# SLC25A10, Mitochondrial dicarboxylate carrier, Homo sapiens [Q9UBX3] (entries 1 to 224 of 673)

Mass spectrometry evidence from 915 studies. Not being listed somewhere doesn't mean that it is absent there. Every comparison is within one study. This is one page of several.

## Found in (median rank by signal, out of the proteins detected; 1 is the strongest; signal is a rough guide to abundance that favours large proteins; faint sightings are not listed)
kidney cortex: no. 300 of 6200 (1 study)
OV231 cells: no. 330 of 7200 (1 study)
OVSAHO cells: no. 330 of 5000 (1 study)
PEO1 cells: no. 450 of 6300 (1 study)
liver spheroids: no. 390 of 3700 (2 studies, 310 to 460)
LNCaP cells: no. 500 of 6000 (7 studies, 190 to 1800)
KURAMOCHI cells: no. 470 of 5100 (1 study)
CaOV3 cells: no. 500 of 5000 (1 study)
jejunal enteroids: no. 630 of 6700 (1 study)
primary hepatocytes: no. 550 of 4900 (3 studies, 460 to 710)
IGROV1 cells: no. 570 of 5200 (1 study)
SW1463 cells: no. 750 of 8600 (1 study)
prostate cancer cells: no. 700 of 7100 (3 studies, 380 to 1600)
cultured adipocytes: no. 660 of 6000 (1 study)
patient-derived tumoroids: no. 710 of 6600 (1 study)
A375R cells: no. 670 of 5600 (1 study)
jejunal enterocytes: no. 700 of 6200 (1 study)
liver: no. 610 of 4700 (19 studies, middle half 510 to 900)
IMR-90 cells: no. 800 of 7500 (1 study)
PSN1 cells: no. 900 of 8900 (1 study)
anterior lens capsule: no. 730 of 5500 (1 study)
prostate cancer organoids: no. 860 of 7100 (1 study)
semen: no. 440 of 1800 (1 study)
hepatocyte spheroids: no. 590 of 3200 (3 studies, 170 to 1200)
OV81.2 cells: no. 880 of 7200 (1 study)
OVCAR-3 cells: no. 890 of 7300 (3 studies, 260 to 1500)
HCC1937 cells: no. 680 of 4100 (1 study)
adipocytes: no. 650 of 3700 (2 studies, 520 to 780)
NIH:OVCAR-3 cells: no. 770 of 4900 (1 study)
HCCLM3 cells: no. 840 of 5800 (1 study)
A549 cells (Homo sapiens with Influenza A virus): no. 1000 of 8800 (2 studies, 400 to 1700)
sperm: no. 560 of 2600 (9 studies, middle half 290 to 730)
H9 embryonic stem cells: no. 740 of 4600 (1 study)
HepAD38 cells: no. 750 of 4400 (1 study)
CA1 region of hippocampus: no. 830 of 5300 (1 study)
BT-474 cells: no. 1000 of 7700 (2 studies, 950 to 1100)
LX-2 cells: no. 1000 of 7300 (2 studies, 600 to 1400)
KM12C cells: no. 970 of 6800 (1 study)
SCaBER cells: no. 870 of 5400 (1 study)
VM-Cub-1 cells: no. 590 of 2400 (1 study)
MOLM-13 cells: no. 990 of 6600 (2 studies, 380 to 1600)
H441 cells: no. 1100 of 7600 (3 studies, 540 to 1300)
kidney tubules: no. 890 of 5000 (1 study)
LS180 cells: no. 1300 of 11000 (1 study)
HepG2 cells: no. 980 of 5800 (17 studies, middle half 730 to 1200)
SK-OV-3 cells: no. 800 of 3900 (4 studies, 240 to 1000)
glioblastoma stem cells: no. 700 of 2900 (2 studies, 460 to 950)
Calu-3 cells: no. 1100 of 7400 (2 studies, 850 to 1400)
proximal tubular epithelial cells: no. 1000 of 6400 (1 study)
TT cells: no. 1200 of 8100 (1 study)
HBLAK cells: no. 650 of 2400 (1 study)
LNCaP AI cells: no. 1100 of 6700 (1 study)
ES-2 cells: no. 940 of 4800 (1 study)
SU.86.86 cells: no. 1200 of 7900 (1 study)
OE33 cells: no. 840 of 3700 (1 study)
low-grade serous ovarian cancer cells: no. 820 of 3400 (1 study)
Huh7 cells (Homo sapiens with Severe acute respiratory syndrome coronavirus 2): no. 1200 of 7600 (1 study)
MKL-1 cells (Homo sapiens with Merkel cell polyomavirus): no. 890 of 3900 (1 study)
Flp-In T-REx 293 cells: no. 1300 of 8300 (1 study)
hepatocytes: no. 850 of 3400 (6 studies, 170 to 1600)
bladder cancer cell lines: no. 1000 of 4900 (1 study)
Calu-3 cells (Homo sapiens with Severe acute respiratory syndrome coronavirus 2): no. 1300 of 7400 (4 studies, 860 to 2500)
QBI-293 cells: no. 1200 of 7000 (1 study)
jejunal mucosa: no. 1200 of 6400 (1 study)
UMRC-2 cells: no. 720 of 2400 (1 study)
thoracic aorta: no. 1200 of 6800 (1 study)
nasal epithelium ALI culture (Homo sapiens with Severe acute respiratory syndrome coronavirus 2): no. 980 of 4300 (1 study)
kidney: no. 830 of 3100 (8 studies, middle half 590 to 1100)
gastric cancer cell lines: no. 1300 of 7500 (1 study)
subcutaneous adipose tissue: no. 940 of 3900 (3 studies, 750 to 2200)
KM12SM cells: no. 1200 of 6700 (1 study)
MV4-11 cells: no. 1200 of 6700 (5 studies, 930 to 4600)
SW620 cells: no. 1200 of 6500 (5 studies, 540 to 1700)
Huh7 cells: no. 1300 of 7300 (10 studies, middle half 1100 to 1800)
A2780 cells: no. 1200 of 6100 (4 studies, 550 to 2300)
HK-2 cells (Homo sapiens with Severe acute respiratory syndrome coronavirus 2): no. 1000 of 4300 (1 study)
intestinal organoid monolayers (Homo sapiens with microbial community): no. 1200 of 6300 (1 study)
pancreas: no. 1200 of 6200 (3 studies, 980 to 1900)
nasal epithelium ALI culture: no. 1000 of 4300 (1 study)
hESC-derived organoids: no. 1300 of 7200 (1 study)
MDA-MB-415 cells: no. 1000 of 4000 (1 study)
293T cells (Homo sapiens with Severe acute respiratory syndrome coronavirus 2): no. 1400 of 7600 (1 study)
rectal cancer: no. 1000 of 4000 (1 study)
NLF cells: no. 950 of 3600 (1 study)
bile duct: no. 1100 of 4600 (1 study)
colorectal cancer organoids: no. 1100 of 4600 (4 studies, 720 to 3300)
H460 cells: no. 1300 of 6500 (1 study)
podocytes: no. 830 of 2700 (2 studies, 800 to 870)
OE19 cells: no. 930 of 3200 (1 study)
glioma stem cells: no. 1400 of 7000 (3 studies, 650 to 2100)
EBC-1 cells: no. 1200 of 5000 (2 studies, 500 to 1800)
T47D cells: no. 1100 of 4700 (6 studies, 380 to 1700)
BT-20 cells: no. 1300 of 6000 (2 studies, 910 to 1600)
Huh1 cells: no. 1300 of 5900 (2 studies, 970 to 1500)
C3A cells: no. 970 of 3400 (1 study)
HT-29 cells: no. 1500 of 8300 (4 studies, 1200 to 1700)
A549 cells (Homo sapiens with Human adenovirus C serotype 5): no. 1300 of 5600 (1 study)
MCF7 cells: no. 1200 of 4600 (24 studies, middle half 880 to 1600)
Huh7 cells (Homo sapiens with MERS coronavirus): no. 1400 of 6900 (1 study)
QH cells: no. 1000 of 3500 (1 study)
colon goblet cells: no. 1400 of 6800 (1 study)
astrocytes (Homo sapiens with Human immunodeficiency virus 1 with Severe acute respiratory syndrome coronavirus 2): no. 1300 of 5600 (1 study)
SW1710 cells: no. 880 of 2500 (1 study)
THP-1 cells (Homo sapiens with Semliki Forest virus): no. 1200 of 4900 (1 study)
U2OS cells: no. 1200 of 4800 (18 studies, middle half 900 to 1900)
liver metastasis: no. 1500 of 7000 (1 study)
kidney tubulointerstitium: no. 1500 of 6800 (1 study)
LN-229 cells: no. 950 of 2900 (1 study)
SH-SY5Y cells: no. 1500 of 7100 (15 studies, middle half 1400 to 2200)
Huh7 xenograft tumor (Homo sapiens with Mus musculus): no. 1200 of 4400 (1 study)
iPSC-derived cardioids: no. 1200 of 4600 (1 study)
AGS cells: no. 1300 of 5300 (3 studies, 1100 to 1800)
NCI-H2030 cells: no. 1400 of 5600 (2 studies, 1200 to 1600)
HCT-15 cells: no. 1400 of 5900 (2 studies, 660 to 2200)
HepaRG cells: no. 880 of 2200 (2 studies, 730 to 1000)
LP-1 cells: no. 1700 of 8100 (1 study)
brown adipocytes: no. 1000 of 3100 (1 study)
NCI-H660 cells: no. 1800 of 9500 (1 study)
astrocytes (Homo sapiens with Severe acute respiratory syndrome coronavirus 2): no. 1400 of 5600 (1 study)
HFFF2 cells (Homo sapiens with Human betaherpesvirus 5): no. 1600 of 6800 (1 study)
MEG-01 cells: no. 1600 of 7300 (2 studies, 1200 to 2100)
293T cells: no. 1400 of 5400 (2 studies, 1300 to 1500)
PC-3 and PC-3M cells: no. 1000 of 2600 (1 study)
NCI-H23 cells: no. 1500 of 6100 (2 studies, 1200 to 1900)
liver microtissues: no. 720 of 1300 (1 study)
T24 cells: no. 1500 of 5700 (3 studies, 730 to 2800)
urothelial tumoroids: no. 1200 of 3800 (1 study)
D283 Med cells: no. 2000 of 9600 (1 study)
T-REx-293 cells: no. 1700 of 7100 (2 studies)
NB1 cells: no. 1800 of 8300 (2 studies, 1800 to 1900)
HaCaT cells: no. 1500 of 5800 (3 studies, 760 to 2500)
adrenal gland: no. 1600 of 6300 (3 studies, 1500 to 2200)
Huh-7 Lunet cells: no. 1100 of 2700 (1 study)
RKO cells: no. 1400 of 4700 (4 studies, 960 to 2000)
DLD-1 cells: no. 1300 of 4200 (8 studies, middle half 1200 to 1500)
OCI-AML3 cells: no. 1300 of 4200 (2 studies, 1200 to 1500)
HEK293 cells: no. 1600 of 5900 (42 studies, middle half 1200 to 2100)
pancreatic stellate cells: no. 1300 of 4200 (1 study)
pancreatic duct-like organoids: no. 1300 of 4200 (1 study)
valve interstitial cells: no. 1800 of 7600 (1 study)
skin organoid epidermis: no. 1700 of 7100 (1 study)
urothelial tumor cells: no. 1300 of 3700 (1 study)
HEK293 Flp-In cells: no. 1900 of 8400 (1 study)
BT12 cells: no. 1000 of 2400 (1 study)
Panc-1 cells: no. 1700 of 6600 (5 studies, 1400 to 2800)
SW480 cells: no. 1700 of 6700 (6 studies, 1400 to 3200)
heart left ventricle: no. 1700 of 6800 (2 studies, 1100 to 2400)
N/TERT-1 keratinocytes: no. 1800 of 6900 (1 study)
THP-1 cells: no. 1400 of 4400 (16 studies, middle half 1300 to 1700)
cervical squamous cell carcinoma cells: no. 1700 of 6300 (1 study)
2-cell embryo: no. 1700 of 6100 (1 study)
glioblastoma primary cells: no. 1200 of 3200 (1 study)
colon organoids: no. 1500 of 4800 (2 studies, 1300 to 1700)
PC-3 cells: no. 1700 of 6400 (7 studies, 1000 to 2700)
RMG-1 cells: no. 1100 of 2500 (1 study)
A431 cells: no. 1900 of 7900 (3 studies, 1700 to 2300)
K562 cells: no. 1700 of 6200 (17 studies, middle half 1600 to 2400)
JHOC-5 cells: no. 1800 of 6900 (2 studies, 570 to 3000)
A375 cells: no. 1700 of 6000 (11 studies, middle half 1100 to 2300)
astrocytes: no. 1500 of 4800 (2 studies, 1500 to 1600)
EGI-1 cells: no. 1700 of 5800 (1 study)
colon mucosa: no. 1500 of 4900 (1 study)
HPAF-II cells: no. 1600 of 4900 (1 study)
metastatic pancreatic ductal adenocarcinoma tumor: no. 1900 of 7000 (1 study)
C-28/I2 cells: no. 1400 of 3800 (1 study)
MCF7-TR cells: no. 800 of 1300 (1 study)
germinal vesicle oocytes: no. 1700 of 6000 (1 study)
MUTZ-3 cells: no. 1500 of 4200 (1 study)
Caco-2 cells (Homo sapiens with Severe acute respiratory syndrome coronavirus 2): no. 1600 of 5100 (4 studies, 710 to 2300)
OPM-2 cells: no. 2000 of 8100 (1 study)
stem cell-derived cardiomyocyte aggregates: no. 1400 of 4000 (1 study)
bone marrow plasma cells: no. 1800 of 5900 (1 study)
22Rv1 cells: no. 1600 of 5100 (7 studies, 760 to 3100)
CHLA-266 cells: no. 1200 of 2700 (1 study)
MCF7 and T47D cells: no. 2000 of 7400 (1 study)
H4 cells: no. 1600 of 5100 (1 study)
lung: no. 1800 of 5800 (3 studies, 1800 to 3800)
Merkel cell carcinoma xenograft tumor (Homo sapiens with Mus musculus): no. 2400 of 11000 (1 study)
HMC3 cells: no. 2100 of 8100 (2 studies, 1800 to 2300)
low-grade serous ovarian carcinoma cell lines: no. 1700 of 5500 (1 study)
Caco-2 cells: no. 1400 of 3600 (4 studies, 820 to 1800)
AC16 cells: no. 1900 of 6500 (2 studies, 1800 to 1900)
SNU-C5 cells (Homo sapiens with Escherichia coli): no. 2200 of 9100 (1 study)
prostate tumor xenograft: no. 910 of 1500 (1 study)
BE(2)-C cells: no. 2000 of 7400 (1 study)
ovarian tumor: no. 2000 of 7300 (3 studies, 1400 to 4100)
A549 cells: no. 1900 of 6500 (22 studies, middle half 1400 to 2200)
fibroblasts: no. 1800 of 6100 (2 studies, 1100 to 2600)
low-density neutrophils: no. 1400 of 3200 (1 study)
bronchial epithelial cells: no. 1600 of 4600 (2 studies, 470 to 2700)
Hep3B2.1-7 cells: no. 1900 of 6600 (1 study)
ovarian carcinoma: no. 1600 of 4400 (1 study)
peripheral blood AML blasts: no. 1800 of 5500 (1 study)
RPMI-8226 cells: no. 1900 of 6200 (2 studies, 1800 to 1900)
iPSC-derived macrophages: no. 2300 of 9100 (1 study)
RT-112 cells: no. 1200 of 2600 (1 study)
LS174T cells: no. 1700 of 4700 (2 studies, 1600 to 1700)
NCI-H292 cells: no. 1900 of 6000 (1 study)
peripheral blood leukemia cells: no. 1800 of 5600 (3 studies)
Jurkat cells: no. 2000 of 6500 (10 studies, middle half 1600 to 2400)
KMS-34 cells: no. 1700 of 4700 (1 study)
KYSE-270 cells: no. 2200 of 8300 (1 study)
visceral adipose tissue: no. 1200 of 2400 (2 studies, 960 to 1400)
interventricular septum: no. 1800 of 5400 (1 study)
tubulointerstitium: no. 880 of 1300 (1 study)
substantia nigra: no. 1800 of 5200 (1 study)
breast tumor: no. 1500 of 3700 (6 studies, 1200 to 1700)
NBL-S cells: no. 1500 of 3900 (1 study)
WaGa cells (Homo sapiens with Merkel cell polyomavirus): no. 1600 of 4200 (1 study)
HCT116 cells: no. 1800 of 5400 (27 studies, middle half 950 to 2400)
cortical organoids: no. 1700 of 4800 (1 study)
cardiac organoids: no. 1800 of 5200 (2 studies, 1100 to 2500)
SW1990 cells: no. 2100 of 7000 (1 study)
HFFF2 cells: no. 2000 of 6700 (1 study)
KCNR cells: no. 2300 of 8700 (1 study)
air-liquid interface bronchial epithelial cultures (Homo sapiens with Rhinovirus C): no. 1100 of 1900 (1 study)
SK-MEL-2 cells: no. 2000 of 6600 (1 study)
colon: no. 1700 of 4400 (2 studies, 1200 to 2200)
Capan-2 cells: no. 1800 of 4900 (1 study)
Expi293F cells: no. 1500 of 3400 (1 study)
Ishikawa cells: no. 1900 of 5400 (2 studies, 1600 to 2100)
HAP1 cells: no. 2100 of 7100 (8 studies, middle half 1900 to 3000)
SNU-C5 cells: no. 2300 of 8000 (1 study)
tumor pericytes: no. 1900 of 5600 (1 study)